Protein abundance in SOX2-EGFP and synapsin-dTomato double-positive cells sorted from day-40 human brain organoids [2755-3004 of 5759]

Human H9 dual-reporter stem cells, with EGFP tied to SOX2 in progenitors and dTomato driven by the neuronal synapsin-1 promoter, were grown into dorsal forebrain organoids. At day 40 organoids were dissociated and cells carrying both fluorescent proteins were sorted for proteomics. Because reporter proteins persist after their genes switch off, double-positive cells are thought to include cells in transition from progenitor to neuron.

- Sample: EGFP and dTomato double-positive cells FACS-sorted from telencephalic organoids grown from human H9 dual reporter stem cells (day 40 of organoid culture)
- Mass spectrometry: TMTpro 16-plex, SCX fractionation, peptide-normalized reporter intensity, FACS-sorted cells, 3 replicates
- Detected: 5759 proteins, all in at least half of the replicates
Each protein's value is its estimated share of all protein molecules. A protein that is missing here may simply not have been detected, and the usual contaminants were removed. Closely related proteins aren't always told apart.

rank	gene	protein_name	share (ppm)
2755	HDHD5	Haloacid dehalogenase-like hydrolase domain-containing 5	77
2756	PRRT2	Proline-rich transmembrane protein 2	77
2757	CDC42BPB	Serine/threonine-protein kinase MRCK beta	77
2758	COMMD10	COMM domain-containing protein 10	77
2759	CCDC137	Coiled-coil domain-containing protein 137	77
2760	CPOX	Oxygen-dependent coproporphyrinogen-III oxidase, mitochondrial	77
2761	WDR70	WD repeat-containing protein 70	77
2762	TNKS1BP1	182 kDa tankyrase-1-binding protein	77
2763	NXT1	NTF2-related export protein 1	77
2764	RIC8A	Chaperone Ric-8A	77
2765	POLR1D	DNA-directed RNA polymerases I and III subunit RPAC2	77
2766	PGP	Glycerol-3-phosphate phosphatase	76
2767	MAGED4	Melanoma-associated antigen D4	76
2768	SALL2	Sal-like protein 2	76
2769	ACAA1	3-ketoacyl-CoA thiolase, peroxisomal	76
2770	PHF23	PHD finger protein 23	76
2771	DNAJC3	DnaJ homolog subfamily C member 3	76
2772	ZNF618	Zinc finger protein 618	76
2773	TPP1	Tripeptidyl-peptidase 1	76
2774	SAMD1	Sterile alpha motif domain-containing protein 1	76
2775	ELAC2	Zinc phosphodiesterase ELAC protein 2	76
2776	MYO1B	Unconventional myosin-Ib	76
2777	POLD1	DNA polymerase delta catalytic subunit	76
2778	RBM33	RNA-binding protein 33	76
2779	DNAJB5	DnaJ homolog subfamily B member 5	76
2780	MVB12B	Multivesicular body subunit 12B	76
2781	UXT	Protein UXT	76
2782	TMX2	Thioredoxin-related transmembrane protein 2	76
2783	ERAP1	Endoplasmic reticulum aminopeptidase 1	76
2784	MORF4L1	Mortality factor 4-like protein 1	76
2785	BRD1	Bromodomain-containing protein 1	76
2786	NIBAN2	Protein Niban 2	76
2787	NCBP3	Nuclear cap-binding protein subunit 3	76
2788	NUDCD3	NudC domain-containing protein 3	76
2789	NCS1	Neuronal calcium sensor 1	76
2790	AK4	Adenylate kinase 4, mitochondrial	76
2791	MTX3	Metaxin-3	76
2792	PPIL4	Peptidyl-prolyl cis-trans isomerase-like 4	76
2793	MBD1	Methyl-CpG-binding domain protein 1	76
2794	HGH1	Protein HGH1 homolog	76
2795	FNBP4	Formin-binding protein 4	76
2796	MBOAT7	Membrane-bound acylglycerophosphatidylinositol O-acyltransferase MBOAT7	76
2797	ATG5	Autophagy protein 5	75
2798	DCAF13	DDB1- and CUL4-associated factor 13	75
2799	TIMM23	Mitochondrial import inner membrane translocase subunit Tim23	75
2800	TSR1	Pre-rRNA-processing protein TSR1 homolog	75
2801	GOSR1	Golgi SNAP receptor complex member 1	75
2802	NIPBL	Nipped-B-like protein	75
2803	TRIP12	E3 ubiquitin-protein ligase TRIP12	75
2804	SNX4	Sorting nexin-4	75
2805	ATG4B	Cysteine protease ATG4B	75
2806	TOP2A	DNA topoisomerase 2-alpha	75
2807	DRG2	Developmentally-regulated GTP-binding protein 2	75
2808	OSGEP	tRNA N6-adenosine threonylcarbamoyltransferase	75
2809	ATP13A1	Endoplasmic reticulum transmembrane helix translocase	75
2810	SQLE	Squalene monooxygenase	75
2811	TTYH3	Protein tweety homolog 3	75
2812	TMEM97	Sigma intracellular receptor 2	75
2813	ABI1	Abl interactor 1	75
2814	COLGALT1	Procollagen galactosyltransferase 1	75
2815	ACAD8	Isobutyryl-CoA dehydrogenase, mitochondrial	75
2816	CXXC1	CXXC-type zinc finger protein 1	75
2817	CHMP2B	Charged multivesicular body protein 2b	75
2818	WAPL	Wings apart-like protein homolog	75
2819	RAB23	Ras-related protein Rab-23	75
2820	GIT1	ARF GTPase-activating protein GIT1	75
2821	MED18	Mediator of RNA polymerase II transcription subunit 18	75
2822	ACYP2	Acylphosphatase-2	75
2823	AGAP3	Arf-GAP with GTPase, ANK repeat and PH domain-containing protein 3	75
2824	FAF1	FAS-associated factor 1	75
2825	WDR33	pre-mRNA 3' end processing protein WDR33	75
2826	DIDO1	Death-inducer obliterator 1	74
2827	YTHDF1	YTH domain-containing family protein 1	74
2828	ERI1	3'-5' exoribonuclease 1	74
2829	NSA2	Ribosome biogenesis protein NSA2 homolog	74
2830	GK	Glycerol kinase	74
2831	TCF20	Transcription factor 20	74
2832	SUZ12	Polycomb protein SUZ12	74
2833	ARG2	Arginase-2, mitochondrial	74
2834	MIA3	Transport and Golgi organization protein 1 homolog	74
2835	SAR1B	Small COPII coat GTPase SAR1B	74
2836	DERL1	Derlin-1	74
2837	MTX1	Metaxin-1	74
2838	CARS2	Probable cysteine--tRNA ligase, mitochondrial	74
2839	EXOC2	Exocyst complex component 2	74
2840	EHMT2	Histone-lysine N-methyltransferase EHMT2	74
2841	VPS4A	Vacuolar protein sorting-associated protein 4A	74
2842	WASL	Actin nucleation-promoting factor WASL	74
2843	EXOC8	Exocyst complex component 8	74
2844	MDK	Midkine	74
2845	AGA	N(4)-(beta-N-acetylglucosaminyl)-L-asparaginase	74
2846	NUDT9	ADP-ribose pyrophosphatase, mitochondrial	74
2847	AP3B2	AP-3 complex subunit beta-2	74
2848	AAK1	AP2-associated protein kinase 1	74
2849	GSTM1	Glutathione S-transferase Mu 1	74
2850	HDHD3	Haloacid dehalogenase-like hydrolase domain-containing protein 3	74
2851	CMSS1	Protein CMSS1	74
2852	GPX7	Glutathione peroxidase 7	74
2853	MRPS9	Small ribosomal subunit protein uS9m	73
2854	RFK	Riboflavin kinase	73
2855	COIL	Coilin	73
2856	DNAJC10	DnaJ homolog subfamily C member 10	73
2857	CHD1L	Chromodomain-helicase-DNA-binding protein 1-like	73
2858	MRPS31	Small ribosomal subunit protein mS31	73
2859	DHX16	Pre-mRNA-splicing factor ATP-dependent RNA helicase DHX16	73
2860	VHL	von Hippel-Lindau disease tumor suppressor	73
2861	MEST	Mesoderm-specific transcript homolog protein	73
2862	USP9X	Ubiquitin carboxyl-terminal hydrolase 9X	73
2863	GNA11	Guanine nucleotide-binding protein subunit alpha-11	73
2864	GABRA3	Gamma-aminobutyric acid receptor subunit alpha-3	73
2865	MAPK8	Mitogen-activated protein kinase 8	73
2866	TAF7	Transcription initiation factor TFIID subunit 7	73
2867	EMC10	ER membrane protein complex subunit 10	73
2868	NUP37	Nucleoporin Nup37	73
2869	MAP6	Microtubule-associated protein 6	73
2870	ACADSB	Short/branched chain specific acyl-CoA dehydrogenase, mitochondrial	73
2871	MRPL46	Large ribosomal subunit protein mL46	73
2872	GOLM2	Protein GOLM2	73
2873	ZBTB18	Zinc finger and BTB domain-containing protein 18	73
2874	ERGIC3	Endoplasmic reticulum-Golgi intermediate compartment protein 3	73
2875	SETMAR	Histone-lysine N-methyltransferase SETMAR	73
2876	ZBTB8OS	Protein archease	73
2877	NUP58	Nucleoporin p58/p45	73
2878	PRR36	Proline-rich protein 36	73
2879	TTL	Tubulin--tyrosine ligase	73
2880	BAG1	BAG family molecular chaperone regulator 1	73
2881	GPATCH8	G patch domain-containing protein 8	73
2882	RHBDD2	Rhomboid domain-containing protein 2	72
2883	VKORC1L1	Vitamin K epoxide reductase complex subunit 1-like protein 1	72
2884	DHRS1	Dehydrogenase/reductase SDR family member 1	72
2885	MYT1	Myelin transcription factor 1	72
2886	GMPPA	Mannose-1-phosphate guanylyltransferase regulatory subunit alpha	72
2887	LIG1	DNA ligase 1	72
2888	LRWD1	Leucine-rich repeat and WD repeat-containing protein 1	72
2889	LARS2	Leucine--tRNA ligase, mitochondrial	72
2890	FERMT2	Fermitin family homolog 2	72
2891	CEP43	Centrosomal protein 43	72
2892	GNG10	Guanine nucleotide-binding protein G(I)/G(S)/G(O) subunit gamma-10	72
2893	SEC23B	Protein transport protein Sec23B	72
2894	GCLM	Glutamate--cysteine ligase regulatory subunit	72
2895	WDR45B	WD repeat domain phosphoinositide-interacting protein 3	72
2896	ACTN1	Alpha-actinin-1	72
2897	CLP1	Polyribonucleotide 5'-hydroxyl-kinase Clp1	72
2898	SYNJ2BP	Synaptojanin-2-binding protein	72
2899	LACTB	Serine beta-lactamase-like protein LACTB, mitochondrial	72
2900	DDX47	Probable ATP-dependent RNA helicase DDX47	72
2901	STK38	Serine/threonine-protein kinase 38	72
2902	POLDIP2	Polymerase delta-interacting protein 2	72
2903	TRIM36	E3 ubiquitin-protein ligase TRIM36	72
2904	SLK	STE20-like serine/threonine-protein kinase	72
2905	NOL4	Nucleolar protein 4	71
2906	DENND10	DENN domain-containing protein 10	71
2907	RETREG2	Reticulophagy regulator 2	71
2908	TAB1	TGF-beta-activated kinase 1 and MAP3K7-binding protein 1	71
2909	MRPL37	Large ribosomal subunit protein mL37	71
2910	TRIM3	Tripartite motif-containing protein 3	71
2911	CAAP1	Caspase activity and apoptosis inhibitor 1	71
2912	KYAT1	Kynurenine--oxoglutarate transaminase 1	71
2913	TSR2	Pre-rRNA-processing protein TSR2 homolog	71
2914	THAP11	THAP domain-containing protein 11	71
2915	EXOC6B	Exocyst complex component 6B	71
2916	DCAF1	DDB1- and CUL4-associated factor 1	71
2917	BRMS1L	Breast cancer metastasis-suppressor 1-like protein	71
2918	MRPL24	Large ribosomal subunit protein uL24m	71
2919	CWF19L1	CWF19-like protein 1	71
2920	SMG9	Nonsense-mediated mRNA decay factor SMG9	71
2921	C11orf68	UPF0696 protein C11orf68	71
2922	SCD	Stearoyl-CoA desaturase	71
2923	BCCIP	BRCA2 and CDKN1A-interacting protein	71
2924	ECHDC1	Ethylmalonyl-CoA decarboxylase	71
2925	SLC35B2	Adenosine 3'-phospho 5'-phosphosulfate transporter 1	70
2926	SATB2	DNA-binding protein SATB2	70
2927	CEP41	Centrosomal protein of 41 kDa	70
2928	XRCC4	DNA repair protein XRCC4	70
2929	PHYHIP	Phytanoyl-CoA hydroxylase-interacting protein	70
2930	MICU1	Calcium uptake protein 1, mitochondrial	70
2931	NUP160	Nuclear pore complex protein Nup160	70
2932	ZNF143	Zinc finger protein 143	70
2933	IDH3G	Isocitrate dehydrogenase [NAD] subunit gamma, mitochondrial	70
2934	CBX4	E3 SUMO-protein ligase CBX4	70
2935	METTL26	Methyltransferase-like 26	70
2936	LEMD2	LEM domain-containing protein 2	70
2937	ELOA	Elongin-A	70
2938	RSL24D1	Probable ribosome biogenesis protein RLP24	70
2939	RABGGTB	Geranylgeranyl transferase type-2 subunit beta	69
2940	KDSR	3-ketodihydrosphingosine reductase	69
2941	GINS4	DNA replication complex GINS protein SLD5	69
2942	TBC1D15	TBC1 domain family member 15	69
2943	NKRF	NF-kappa-B-repressing factor	69
2944	TMEM63B	Mechanosensitive cation channel TMEM63B	69
2945	RASA1	Ras GTPase-activating protein 1	69
2946	POLD2	DNA polymerase delta subunit 2	69
2947	ZC3H13	Zinc finger CCCH domain-containing protein 13	69
2948	OTUD6B	Deubiquitinase OTUD6B	69
2949	ASF1A	Histone chaperone ASF1A	69
2950	KCTD15	BTB/POZ domain-containing protein KCTD15	69
2951	ARHGAP21	Rho GTPase-activating protein 21	69
2952	Mgu	Uroporphyrinogen-III synthase	69
2953	PC	Pyruvate carboxylase, mitochondrial	69
2954	RBM5	RNA-binding protein 5	69
2955	WDR26	WD repeat-containing protein 26	69
2956	SUGP1	SURP and G-patch domain-containing protein 1	69
2957	C3orf38	Uncharacterized protein C3orf38	69
2958	FNDC3A	Fibronectin type-III domain-containing protein 3A	69
2959	RSU1	Ras suppressor protein 1	69
2960	TPX2	Targeting protein for Xklp2	69
2961	UBR4	E3 ubiquitin-protein ligase UBR4	69
2962	MRPS35	Small ribosomal subunit protein mS35	69
2963	CLPP	ATP-dependent Clp protease proteolytic subunit, mitochondrial	69
2964	AKAP17A	A-kinase anchor protein 17A	69
2965	EIF1AD	Probable RNA-binding protein EIF1AD	69
2966	MRPL3	Large ribosomal subunit protein uL3m	69
2967	SETD3	Actin-histidine N-methyltransferase	69
2968	MTMR9	Myotubularin-related protein 9	69
2969	RBM4	RNA-binding protein 4	68
2970	DDX50	ATP-dependent RNA helicase DDX50	68
2971	ZNF609	Zinc finger protein 609	68
2972	NCAPG	Condensin complex subunit 3	68
2973	AP3M1	AP-3 complex subunit mu-1	68
2974	EMC3	ER membrane protein complex subunit 3	68
2975	CASC3	Protein CASC3	68
2976	PIP4P1	Type 1 phosphatidylinositol 4,5-bisphosphate 4-phosphatase	68
2977	GATC	Glutamyl-tRNA(Gln) amidotransferase subunit C, mitochondrial	68
2978	SLC25A20	Mitochondrial carnitine/acylcarnitine carrier protein	68
2979	TUBB6	Tubulin beta-6 chain	68
2980	AS3MT	Arsenite methyltransferase	68
2981	PCCB	Propionyl-CoA carboxylase beta chain, mitochondrial	68
2982	ARMC6	Armadillo repeat-containing protein 6	68
2983	SPAST	Spastin	68
2984	CETN3	Centrin-3	68
2985	PHF21A	PHD finger protein 21A	68
2986	WASHC3	WASH complex subunit 3	68
2987	ATF2	Cyclic AMP-dependent transcription factor ATF-2	68
2988	PAAF1	Proteasomal ATPase-associated factor 1	68
2989	BOD1	Biorientation of chromosomes in cell division protein 1	68
2990	ALKBH4	Alpha-ketoglutarate-dependent dioxygenase alkB homolog 4	68
2991	ORC5	Origin recognition complex subunit 5	68
2992	MFF	Mitochondrial fission factor	68
2993	ZNF358	Zinc finger protein 358	68
2994	TRIM46	Tripartite motif-containing protein 46	67
2995	NUDT15	Nucleotide triphosphate diphosphatase NUDT15	67
2996	RRS1	Ribosome biogenesis regulatory protein homolog	67
2997	BOP1	Ribosome biogenesis protein BOP1	67
2998	ARMC10	Armadillo repeat-containing protein 10	67
2999	PRPF18	Pre-mRNA-splicing factor 18	67
3000	SCYL2	SCY1-like protein 2	67
3001	SETD7	Histone-lysine N-methyltransferase SETD7	67
3002	NEMF	Ribosome quality control complex subunit NEMF	67
3003	POP4	Ribonuclease P protein subunit p29	67
3004	GNAI1	Guanine nucleotide-binding protein G(i) subunit alpha-1	67